**Fam172a, Family with sequence similarity 172, member A, Rattus norvegicus [D3ZYE5]**

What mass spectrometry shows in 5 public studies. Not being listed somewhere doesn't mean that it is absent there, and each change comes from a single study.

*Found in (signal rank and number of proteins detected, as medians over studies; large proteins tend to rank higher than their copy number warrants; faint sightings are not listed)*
NR8383 cells; no. 3400 of 6000 (1 study)
R28 cells; no. 2900 of 4200 (1 study)
cultured neuronal cells; no. 4000 of 6300 (1 study)
neurointermediate lobe of pituitary; no. 4600 of 7300 (2 studies, 4500 to 4600)